**Nitric oxide synthase-interacting protein (nosip) in Danio rerio**

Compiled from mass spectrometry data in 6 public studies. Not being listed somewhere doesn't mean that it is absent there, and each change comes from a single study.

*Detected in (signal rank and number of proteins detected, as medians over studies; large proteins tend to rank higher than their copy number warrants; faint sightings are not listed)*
  retina; no. 720 of 1300 (1 study)
  embryo; no. 2100 of 7700 (1 study)
  liver; no. 3000 of 5200 (1 study)
  PAC2 cells; no. 3800 of 6400 (1 study)
  larva; no. 3900 of 6000 (1 study)
  larval trunk; no. 4700 of 6800 (1 study)